# Bile acids in the ileum of female germ-free mice

Intestinal contents and tissue from the ileum of female germ-free mice, which are raised without any microbes, were analysed by targeted measurement of bile acids. The liver makes primary bile acids and conjugates them, in mice mainly with taurine, before they are secreted into the gut. Gut bacteria normally remove these conjugates and convert primary bile acids into secondary ones such as deoxycholic and lithocholic acid. Mice also make muricholic acids, which humans make little of.

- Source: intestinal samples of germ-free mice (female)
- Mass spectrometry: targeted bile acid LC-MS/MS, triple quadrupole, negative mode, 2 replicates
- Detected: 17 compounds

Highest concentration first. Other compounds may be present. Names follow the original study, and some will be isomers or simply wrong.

| Rank | Name |
| --- | --- |
| 1 | Tauro-beta-muricholic acid |
| 2 | Tauro-alpha-muricholic acid |
| 3 | Taurocholic acid |
| 4 | Tauroursodeoxycholic acid |
| 5 | Taurochenodeoxycholic acid |
| 6 | Deoxycholic acid |
| 7 | Taurolithocholic acid |
| 8 | Glycochenodeoxycholic acid |
| 9 | Glycocholic acid |
| 10 | beta-Muricholic acid |
| 11 | Cholic acid |
| 12 | Lithocholic acid |
| 13 | Taurodeoxycholic acid |
| 14 | Glycoursodeoxycholic acid |
| 15 | Hyocholic acid |
| 16 | alpha-Muricholic acid |
| 17 | Glycodeoxycholic acid |

Taurine-conjugated muricholic acids and taurocholic acid account for nearly all of the bile acid pool, while unconjugated and glycine-conjugated forms sit at trace levels. This fits a gut with no bacterial deconjugation and a mouse liver that conjugates almost only with taurine. The secondary bile acids deoxycholic and lithocholic acid appear only in small amounts, as expected without bacterial 7α-dehydroxylation; because the alpha and beta muricholate isomers are hard to separate, their relative amounts should be read with care.